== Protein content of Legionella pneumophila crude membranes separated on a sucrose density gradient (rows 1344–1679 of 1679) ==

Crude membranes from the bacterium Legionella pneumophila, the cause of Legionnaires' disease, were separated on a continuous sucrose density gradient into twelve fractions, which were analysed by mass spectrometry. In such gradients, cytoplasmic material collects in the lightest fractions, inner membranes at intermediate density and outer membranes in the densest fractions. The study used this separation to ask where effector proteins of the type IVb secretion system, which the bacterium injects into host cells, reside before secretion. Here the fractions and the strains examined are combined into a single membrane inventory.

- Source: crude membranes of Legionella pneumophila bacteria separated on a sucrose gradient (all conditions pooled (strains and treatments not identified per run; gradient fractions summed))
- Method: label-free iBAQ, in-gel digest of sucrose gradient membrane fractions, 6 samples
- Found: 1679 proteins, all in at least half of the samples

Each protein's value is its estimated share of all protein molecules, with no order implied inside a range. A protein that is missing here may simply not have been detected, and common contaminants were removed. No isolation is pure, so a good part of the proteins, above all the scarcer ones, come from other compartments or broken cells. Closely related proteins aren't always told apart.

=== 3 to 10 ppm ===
- anmK Anhydro-N-acetylmuramic acid kinase [Q5ZVN7]
- artJ Peb1 (Arginine binding periplasmic protein) [Q5ZWG2]
- astB N-succinylarginine dihydrolase [Q5ZUT4]
- atpA1 ATP synthase subunit alpha 1 [Q5ZWN7]
- bcp Acetylpolyamine aminohydolase [Q5ZTF0]
- capM2 CapM protein, capsular polysaccharide biosynthesis [Q5ZRI2]
- cinA Competence damage inducible protein CinA [Q5ZS71]
- coaD Phosphopantetheine adenylyltransferase [Q5ZY26]
- dnaE DNA-directed DNA polymerase [Q5ZWX2]
- dnaG DNA primase [Q5ZT05]
- feoB Fe(2+) transporter FeoB [Q5ZS62]
- flgD Basal-body rod modification protein FlgD [Q5ZW69]
- flhA Flagellar biosynthesis protein FlhA [Q3V868]
- fliH Flagellar assembly protein FliH [Q5ZUN5]
- fliM Flagellar motor switch protein FliM [Q5ZUK6]
- fmt Methionyl-tRNA formyltransferase [Q5ZSC5]
- folC FolC bifunctional protein [Q5ZVU8]
- ftsI4 Cell division protein FtsI/penicillin binding protein 2 [Q5ZV23]
- gabT 4-aminobutyrate aminotransferase [Q5ZYX2]
- gatA Glutamyl-tRNA(Gln) amidotransferase subunit A [Q5ZUQ7]
- gatB Aspartyl/glutamyl-tRNA(Asn/Gln) amidotransferase subunit B [Q5ZUQ6]
- glmU Bifunctional protein GlmU [Q5ZRK6]
- gmk Guanylate kinase [Q5ZTZ8]
- gpmI 2,3-bisphosphoglycerate-independent phosphoglycerate mutase [Q5ZY71]
- hemA Glutamyl-tRNA reductase [Q5ZT30]
- hepA RNA polymerase-associated protein RapA [Q5ZT66]
- hutI Imidazolonepropionase [Q5ZXM0]
- hydA Cytochrome c3 hydrogenase alpha chain [Q5ZSQ0]
- legA15 Ankyrin repeat-containing protein [Q5ZSR1]
- legC5 Coiled-coil-containing protein [Q5ZVF2]
- legP Astacin protease [Q5ZR84]
- ligA DNA ligase [Q5ZWX6]
- lpg0049 Amino acid transporter, permease [Q5ZZG1]
- lpg0062 Uncharacterized protein [Q5ZZE8]
- lpg0076 YecA family protein [Q5ZZD5]
- lpg0097 Alkylphosphonate uptake protein PhnA [Q5ZZB4]
- lpg0152 N-acetyltransferase domain-containing protein [Q5ZZ59]
- lpg0161 Secondary thiamine-phosphate synthase enzyme [Q5ZZ50]
- lpg0175 Pyoverdine biosynthesis protein PvcB [Q5ZZ36]
- lpg0188 Acyl CoA transferase/carnitine dehydratase [Q5ZZ23]
- lpg0227 Type IV secretion protein Dot [Q5ZYY4]
- lpg0236 Uncharacterized protein [Q5ZYX5]
- lpg0244 Pyridine nucleotide-disulfide oxidoreductase [Q5ZYW7]
- lpg0245 NAD-glutamate dehydrogenase [Q5ZYW6]
- lpg0262 Bacteriophage related DNA polymerase [Q5ZYU9]
- lpg0264 N-acetylmuramoyl-L-alanine amidase [Q5ZYU7]
- lpg0279 FIST N domain protein [Q5ZYT2]
- lpg0281 Amino acid transporter [Q5ZYT0]
- lpg0292 Uncharacterized protein [Q5ZYR9]
- lpg0394 Methylated DNA protein cysteine S-methyltransferase [Q5ZYH8]
- lpg0407 Phosphatase [Q5ZYG5]
- lpg0466 Oxaloacetate decarboxylase alpha subunit [Q5ZYA6]
- lpg0564 DUF1460 domain-containing protein [Q5ZY11]
- lpg0565 Spore maturation protein A [Q5ZY10]
- lpg0595 4-amino-4-deoxychorismate lyase [Q5ZXY5]
- lpg0637 Major facilitator family transporter [Q5ZXU4]
- lpg0644 DUF5801 domain-containing protein [Q5ZXT7]
- lpg0661 ABC transporter permease protein [Q5ZXS0]
- lpg0682 ABC transporter ATP-binding protein [Q5ZXP9]
- lpg0753 UDP-N,N'-diacetylbacillosamine 2-epimerase (hydrolyzing) [Q5ZXH8]
- lpg0754 Acetyltransferase [Q5ZXH7]
- lpg0767 Aminoglycoside phosphotransferase domain-containing protein [Q5ZXG4]
- lpg0779 Glycosyltransferase [Q5ZXF2]
- lpg0780 Metallo-beta-lactamase family protein [Q5ZXF1]
- lpg0782 O-antigen acetylase [Q5ZXE9]
- lpg0802 Sulfate transporter [Q5ZXD0]
- lpg0823 Neurogenic locus notch protein homolog [Q5ZXA9]
- lpg0909 Cytochrome c5 [Q5ZX24]
- lpg0921 J domain-containing protein [Q5ZX12]
- lpg0974 Uncharacterized protein [Q5ZWW1]
- lpg1011 DUF302 domain-containing protein [Q5ZWS4]
- lpg1032 DUF3141 domain-containing protein [Q5ZWQ3]
- lpg1138 Putrescine-binding periplasmic protein [Q5ZWE7]
- lpg1153 Amine oxidase [Q5ZWD2]
- lpg1168 Sensory box protein [Q5ZWB7]
- lpg1190 SAM-dependent methyltransferase [Q5ZW96]
- lpg1274 YHS domain-containing protein [Q5ZW14]
- lpg1289 Acid shock protein [Q5ZVZ9]
- lpg1301 Oxidoreductase [Q5ZVY7]
- lpg1308 Sulfatase domain protein [Q5ZVY0]
- lpg1402 Deoxyribonuclease TatD [Q5ZVN8]
- lpg1414 Glycerol kinase [Q5ZVM6]
- lpg1416 Purine nucleoside phosphorylase II [Q5ZVM4]
- lpg1442 Metal dependent phosphoesterase [Q5ZVJ8]
- lpg1470 Serine-type D-Ala-D-Ala carboxypeptidase [Q5ZVH0]
- lpg1501 Ribosomal-protein-alanine acetyltransferase [Q5ZVD9]
- lpg1556 MutT/nudix family protein [Q5ZV84]
- lpg1557 Para-aminobenzoate synthase, component I [Q5ZV83]
- lpg1564 Integral membrane protein [Q5ZV76]
- lpg1575 Esterase [Q5ZV65]
- lpg1583 Succinate semialdehyde dehyrogenase (NADP+) [Q5ZV57]
- lpg1590 Membrane protein [Q5ZV50]
- lpg1617 Probable signal peptide protein [Q5ZV25]
- lpg1632 Glycosyltransferase [Q5ZV10]
- lpg1705 Carboxypeptidase G2 [Q5ZUT7]
- lpg1734 Anthranilate synthase [Q5ZUQ9]
- lpg1764 ATPase associated with chromosome architecture [Q5ZUM9]
- lpg1877 Deoxyguanosinetriphosphate triphosphohydrolase-like protein [Q5ZUC7]
- lpg1903 Hydrolase [Q5ZUA4]
- lpg1937 Pyoverdine biosynthesis regulatory gene SyrP-like [Q5ZU71]
- lpg1945 3,5-cyclic-nucleotide phosphodiesterase [Q5ZU63]
- lpg1966 Type IV secretion protein Dot [Q5ZU42]
- lpg1979 DUF5624 domain-containing protein [Q5ZU29]
- lpg1988 Dihydrofolate reductase [Q5ZU20]
- lpg2014 Pyridoxal phosphate homeostasis protein [Q5ZTZ4]
- lpg2062 Methylase [Q5ZTU9]
- lpg2148 MvcA insertion domain-containing protein [Q5ZTL3]
- lpg2153 Sid related protein-like [Q5ZTK8]
- lpg2166 Uncharacterized protein [Q5ZTJ5]
- lpg2220 Rod shape-determining protein MreB [Q5ZTE2]
- lpg2253 Putative DNA-binding domain-containing protein [Q5ZTA9]
- lpg2256 Metallo-beta-lactamase superfamily protein [Q5ZTA6]
- lpg2269 RecB family exonuclease, hypothetical [Q5ZT93]
- lpg2271 DUF5638 domain-containing protein [Q5ZT91]
- lpg2320 Uncharacterized protein [Q5ZT45]
- lpg2440 Glutathione S-transferase [Q5ZSS6]
- lpg2454 Acetyltransferase, GNAT family, ElaA-like protein [Q5ZSR3]
- lpg2515 Structural toxin protein (Hemagglutinin/hemolysin) RtxA [Q5ZSK2]
- lpg2534 BadM/Rrf2 family transcriptional regulator [Q5ZSI3]
- lpg2659 ATPase N2B (Nucleotide (GTP) binding protein) [Q5ZS60]
- lpg2660 Transmembrane protein [Q5ZS59]
- lpg2678 Uncharacterized protein [Q5ZS41]
- lpg2708 Ferredoxin 2Fe-2S protein [Q5ZS11]
- lpg2850 Cold shock transcriptional regulator CspA [Q5ZRN0]
- lpg2970 Glycerophosphoryl diester phosphodiesterase [Q5ZRB2]
- lpxB1 Lipid-A-disaccharide synthase 1 [Q5ZVR9]
- lpxH UDP-2,3-diacylglucosamine hydrolase [Q5ZV88]
- mfd Transcription-repair-coupling factor [Q5ZWY0]
- mhpC Lipolytic enzyme [Q5ZYX4]
- murE UDP-N-acetylmuramoyl-L-alanyl-D-glutamate--2,6-diaminopimelate ligase [Q5ZX16]
- nadB1 L-aspartate oxidase [Q5ZXD2]
- nnrD Multifunctional fusion protein [Q5ZS19]
- nth Endonuclease III [Q5ZRK1]
- pcgL D-alanyl-D-alanine dipeptidase [Q5ZSD4]
- proA Gamma-glutamyl phosphate reductase [Q5ZV33]
- psuG Pseudouridine-5'-phosphate glycosidase [Q5ZU79]
- ptsP Phosphoenolpyruvate protein phosphotransferase PtsP [Q5ZRL0]
- purC Phosphoribosylaminoimidazole-succinocarboxamide synthase [Q5ZUW7]
- pyrB Aspartate carbamoyltransferase catalytic subunit [Q5ZXZ2]
- qor Quinone oxidoreductase [Q5ZUR1]
- queC 7-cyano-7-deazaguanine synthase [Q5ZRJ5]
- ribA Riboflavin biosynthesis protein RibBA [Q5ZWA6]
- rimM Ribosome maturation factor RimM [Q5ZYH5]
- rluC Pseudouridine synthase [Q5ZT70]
- rpe Ribulose-phosphate 3-epimerase [Q5ZXR7]
- rsmA Ribosomal RNA small subunit methyltransferase A [Q5ZRF4]
- rsmG Ribosomal RNA small subunit methyltransferase G [Q5ZRJ1]
- rsmI Ribosomal RNA small subunit methyltransferase I [Q5ZR87]
- ruvB Holliday junction branch migration complex subunit RuvB [Q5ZV64]
- serC Phosphoserine aminotransferase [Q5ZVM2]
- speA Arginine decarboxylase [A0A572]
- sseJ Lysophospholipase A [Q5ZT22]
- surE 5'-nucleotidase SurE [Q9S4T3]
- tgt Queuine tRNA-ribosyltransferase [Q5ZRZ3]
- truD tRNA pseudouridine synthase D [Q5ZV19]
- tsaD tRNA N6-adenosine threonylcarbamoyltransferase [Q5ZT08]
- ttcA tRNA-cytidine(32) 2-sulfurtransferase [Q5ZXN3]
- ugpB Glycerol-3-phosphate binding periplasmic protein [Q5ZT89]
- xcpX Type II secretion system protein K [Q5ZVT2]
- ybeY Endoribonuclease YbeY [Q5ZVK0]
- ycf24 ABC transporter, permease [Q5ZXX9]
- ydgR Peptide transport protein, POT family [Q5ZVA7]
- yfhG Uncharacterized protein [Q5ZZ08]
- yrbA Hypothetical BolA like protein [Q5ZX86]
- ytbE Aldo/keto reductases [Q5ZY55]
- yuxH Uncharacterized protein [Q5ZZ98]

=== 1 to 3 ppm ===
- alr Alanine racemase [Q5ZXJ2]
- apaH Bis(5'-nucleosyl)-tetraphosphatase, symmetrical [Q5ZRF6]
- aroB 3-dehydroquinate synthase [Q5ZX00]
- aroC Chorismate synthase [Q5ZT62]
- aroQ 3-dehydroquinate dehydratase [Q5ZYA8]
- copA Copper-exporting P-type ATPase [Q5ZWR1]
- dapF Diaminopimelate epimerase [Q5ZYK6]
- deoC Deoxyribose-phosphate aldolase [Q5ZVK7]
- gpsA Glycerol-3-phosphate dehydrogenase [NAD(P)+] [Q5ZT56]
- hisG ATP phosphoribosyltransferase [Q5ZW86]
- holC DNA polymerase III, chi subunit [Q5ZS87]
- hss Homospermidine synthase [Q5ZSM2]
- ispA Geranyltranstransferase [Q5ZT35]
- korB 2-oxoglutarate ferredoxin oxidoreductase beta subunit [Q5ZWY6]
- legD1 Phytanoyl-CoA dioxygenase [Q5ZS25]
- legLC8 Leucine-rich repeat-and coiled coil-containing protein [Q5ZUB7]
- licA Choline kinase [Q5ZVN2]
- lpg0150 Putative phage protein [Q5ZZ61]
- lpg0178 ATP-grasp domain-containing protein [Q5ZZ33]
- lpg0204 2-deoxy-D-gluconate-3-dehydrogenase [Q5ZZ07]
- lpg0228 Amino acid permease family protein [Q5ZYY3]
- lpg0248 Arsenate reductase [Q5ZYW3]
- lpg0272 Cysteine transferase [Q5ZYT9]
- lpg0539 SseB protein N-terminal domain-containing protein [Q5ZY34]
- lpg0585 Type II/III secretion system protein [Q5ZXZ5]
- lpg0586 UPF0301 protein lpg0586 [Q5ZXZ4]
- lpg0604 Cysteine desulfurase [Q5ZXX6]
- lpg0629 Tfp pilus assembly protein PilX [Q5ZXV2]
- lpg0679 Bifunctional glutamine synthetase adenylyltransferase/adenylyl-removing enzyme [Q5ZXQ2]
- lpg0766 Uncharacterized protein [Q5ZXG5]
- lpg0784 Phosphopantetheine-protein transferase [Q5ZXE7]
- lpg0891 Sensory box protein/GGDEF/EAL domains [Q5ZX42]
- lpg0901 Uncharacterized protein [Q5ZX32]
- lpg1007 Cation efflux system HelB [Q5ZWS8]
- lpg1122 Membrane bound lytic murein transglycosylase D [Q5ZWG3]
- lpg1192 ThiJ/PfpI family [Q5ZW94]
- lpg1194 Imidazole glycerol-phosphate synthase [Q5ZW92]
- lpg1332 Polyphenol oxidase [Q5ZVV8]
- lpg1409 Predicted 3'-5' exonuclease PolB-like domain-containing protein [Q5ZVN1]
- lpg1439 Mg2+ and Co2+ transporter CorC [Q5ZVK1]
- lpg1494 Gamma-glutamylcyclotransferase AIG2-like domain-containing protein [Q5ZVE6]
- lpg1563 Uncharacterized protein [Q5ZV77]
- lpg1579 Glycine cleavage T protein [Q5ZV61]
- lpg1603 Phospholipase [Q5ZV39]
- lpg1645 Lipid/polyisoprenoid-binding YceI-like domain-containing protein [Q5ZUZ7]
- lpg1663 Uncharacterized protein [Q5ZUX9]
- lpg1670 Uncharacterized protein [Q5ZUX2]
- lpg1784 Flagellar GTP-binding protein FlhF [Q5ZUK9]
- lpg1838 D,D-heptose 1,7-bisphosphate phosphatase [Q5ZUG0]
- lpg1868 ABC transporter, ATP-binding component [Q5ZUD6]
- lpg1921 Glycoprotease (O-sialoglycoprotein endopeptidase) [Q5ZU86]
- lpg1952 3,5-cyclic nucleotide phosphodiesterase [Q5ZU56]
- lpg1964 Uncharacterized protein [Q5ZU44]
- lpg1970 Glutathione S-transferase [Q5ZU38]
- lpg2036 Nucleoside triphosphate pyrophosphatase [Q5ZTX2]
- lpg2063 ABC transporter, ATP binding transmembrane protein [Q5ZTU8]
- lpg2096 Hypothetical prophage repressor CI-like [Q5ZTR5]
- lpg2123 Cobalt zinc cadmium cation transporter [Q5ZTN8]
- lpg2197 Ketosteroid isomerase [Q5ZTG5]
- lpg2199 Uncharacterized protein [Q5ZTG3]
- lpg2211 YjbQ family protein [Q5ZTF1]
- lpg2228 3-oxoacyl-(Acyl carrier protein) synthase III [Q5ZTD4]
- lpg2229 Saframycin Mx1 synthetase B [Q5ZTD3]
- lpg2230 Acyl CoA ligase [Q5ZTD2]
- lpg2246 Uncharacterized protein [Q5ZTB6]
- lpg2251 Succinate semialdehyde dehydrogenase [Q5ZTB1]
- lpg2252 Glutamine synthetase [Q5ZTB0]
- lpg2255 Silver efflux pump [Q5ZTA7]
- lpg2281 Uncharacterized protein [Q5ZT81]
- lpg2325 Phytanoyl-CoA dioxygenase [Q5ZT40]
- lpg2424 Uncharacterized protein [Q5ZSU2]
- lpg2462 Exported protein [Q5ZSQ5]
- lpg2485 TPR domain protein [Q5ZSN2]
- lpg2494 Cyclase family protein [Q5ZSM3]
- lpg2501 Multidrug resistance protein D [Q5ZSL6]
- lpg2522 Metal-activated pyridoxal enzyme [Q5ZSJ5]
- lpg2568 DUF4917 domain-containing protein [Q5ZSE9]
- lpg2606 Glutamine amidotransferase [Q5ZSB3]
- lpg2630 Permease [Q5ZS89]
- lpg2664 Acetyl-CoA carboxylase, biotin carboxylase subunit [Q5ZS55]
- lpg2679 D-isomer specific 2-hydroxyacid dehydrogenase [Q5ZS40]
- lpg2691 Cation transporting ATPase PacS [Q5ZS28]
- lpg2760 DNA-binding response regulator [Q5ZRW6]
- lpg2848 Ribonuclease, T2 family [Q5ZRN2]
- lpg2863 Pteridine reductase 1 [Q5ZRL8]
- lpg2870 Probable membrane transporter protein [Q5ZRL1]
- lpg2907 Dot/Icm T4SS effector [Q5ZRH5]
- lpg2911 Serine carboxypeptidase [Q5ZRH1]
- lpg2916 Uncharacterized protein [Q5ZRG6]
- lpg2976 Uncharacterized protein [Q5ZRA7]
- lpg2998 Sulfate transporter [Q5ZR85]
- lpg3000 Coiled-coil protein [Q5ZR83]
- lpxC UDP-3-O-acyl-N-acetylglucosamine deacetylase [Q5ZSB1]
- miaA tRNA dimethylallyltransferase [Q5ZS23]
- mnmA tRNA-specific 2-thiouridylase MnmA [Q5ZVQ1]
- mutM Formamidopyrimidine-DNA glycosylase [Q5ZY18]
- mvaB Hydroxymethylglutaryl-CoA lyase [Q5ZUG8]
- pabA Anthranilate synthase component II [Q5ZX97]
- proC Pyrroline-5-carboxylate reductase [Q5ZTZ3]
- proQm RNA chaperone ProQ [Q5ZZ78]
- purF Amidophosphoribosyltransferase [Q5ZUW8]
- purK N5-carboxyaminoimidazole ribonucleotide synthase [Q5ZYZ4]
- purN Phosphoribosylglycinamide formyltransferase [Q5ZUX0]
- pvcA Pyoverdine biosynthesis protein PvcA [Q5ZZ37]
- queF NADPH-dependent 7-cyano-7-deazaguanine reductase [Q5ZXW5]
- qxtB Cytochrome D ubiquinol oxidase subunit II, cyanide insensitive [Q5ZZ11]
- recJ Single stranded DNA specific exonuclease RecJ [Q5ZVH9]
- ribD Riboflavin biosynthesis protein RibD [Q5ZWA8]
- rlmN Dual-specificity RNA methyltransferase RlmN [Q5ZV93]
- rnt Ribonuclease T [Q5ZRB8]
- sec7 Guanine nucleotide exchange protein [Q5ZU58]
- trmB tRNA (guanine-N(7)-)-methyltransferase [Q5ZY91]
- trpF N-(5'-phosphoribosyl)anthranilate isomerase [Q5ZVY5]
- uppS Ditrans,polycis-undecaprenyl-diphosphate synthase ((2E,6E)-farnesyl-diphosphate specific) [Q5ZY69]
- uvrC UvrABC system protein C [Q5ZS74]
- vipE VipE [Q5ZRR7]
- xth Exodeoxyribonuclease III [Q5ZXT3]
- yciA Acyl-CoA thioester hydrolase [Q5ZRP7]

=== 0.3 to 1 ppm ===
- capP Phosphoenolpyruvate carboxylase [Q5ZV35]
- cspD Cold shock protein CspD [Q5ZYE6]
- fliC Flagellin [Q5ZVV0]
- fliI Nucleotide binding protein FliI [Q5ZUN6]
- glk Glucokinase [Q5ZYF3]
- gloB Hydroxyacylglutathione hydrolase [Q5ZVZ3]
- hemE Uroporphyrinogen decarboxylase [Q5ZTY0]
- hisA 1-(5-phosphoribosyl)-5-[(5-phosphoribosylamino)methylideneamino] imidazole-4-carboxamide isomerase [Q5ZW91]
- katG1 Catalase-peroxidase 1 [Q5ZSX7]
- lpg0060 Methylase [Q5ZZF0]
- lpg0176 FAD monooxygenase, PheA/TfdB family [Q5ZZ35]
- lpg0195 Uncharacterized protein [Q5ZZ16]
- lpg0268 5'-deoxynucleotidase [Q5ZYU3]
- lpg0283 Formate dehydrogenase [Q5ZYS8]
- lpg0603 ABC transporter, permease component [Q5ZXX7]
- lpg0680 Dipeptidyl aminopeptidase/acylaminoacyl peptidase [Q5ZXQ1]
- lpg0757 dTDP-4-dehydrorhamnose reductase [Q5ZXH4]
- lpg0878 Uncharacterized protein [Q5ZX54]
- lpg0902 Uncharacterized protein [Q5ZX31]
- lpg1155 Pyruvate decarboxylase [Q5ZWD0]
- lpg1462 tRNA-dihydrouridine synthase [Q5ZVH8]
- lpg1595 L,D-TPase catalytic domain-containing protein [Q5ZV45]
- lpg1822 Uncharacterized protein [Q5ZUH6]
- lpg1923 Ferredoxin [Q5ZU84]
- lpg1956 Chloromuconate cycloisomerase [Q5ZU52]
- lpg1960 DUF5636 domain-containing protein [Q5ZU48]
- lpg1968 Antibiotic biosynthesis monooxygenase [Q5ZU40]
- lpg2052 3-hydroxy-3-methylglutaryl coenzyme A reductase [Q5ZTV6]
- lpg2270 Oxidoreductase (NAD-dependent epimerase/dehydratase) [Q5ZT92]
- lpg2339 Alpha/beta hydrolase [Q5ZT26]
- lpg2370 HipA-like C-terminal domain-containing protein [Q5ZSZ6]
- lpg2423 Uncharacterized protein [Q5ZSU3]
- lpg2510 SdcA [Q5ZSK7]
- lpg2663 NadR/Ttd14 AAA domain-containing protein [Q5ZS56]
- lpg2795 Dihydropteroate synthase [Q5ZRT3]
- lpg2827 Amidinotransferase [Q5ZRQ3]
- lpg2864 SAM-dependent methyltransferase [Q5ZRL7]
- oruR Transcriptional regulator OruR, AraC family [Q5ZTY8]
- pdxA 4-hydroxythreonine-4-phosphate dehydrogenase [Q3V872]
- pncA Bifunctional pyrazinamidase/nicotinamidase [Q5ZYU0]
- priA Primosomal protein N [Q5ZRL5]
- prmA Ribosomal protein L11 methyltransferase [Q5ZYB1]
- rsgA Small ribosomal subunit biogenesis GTPase RsgA [Q5ZRX8]
- trpD Anthranilate phosphoribosyltransferase [Q5ZX98]
- xthA1 Exodeoxyribonuclease III [Q5ZXT2]

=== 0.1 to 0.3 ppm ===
- lpg0209 Uncharacterized protein [Q5ZZ02]
- lpg0628 Type IV fimbrial biogenesis PilY1-related protein [Q5ZXV3]
- lpg1119 Major acid phosphatase [Q5ZWG6]
- lpg1146 Metal-dependent carboxypeptidase [Q5ZWD9]
- lpg1212 IAA acetyltransferase/MarR transcriptional regulatory protein [Q5ZW75]
- lpg2826 Glutamine amidotransferase [Q5ZRQ4]
- thi5 4-amino-5-hydroxymethyl-2-methylpyrimidine phosphate synthase [Q5ZV75]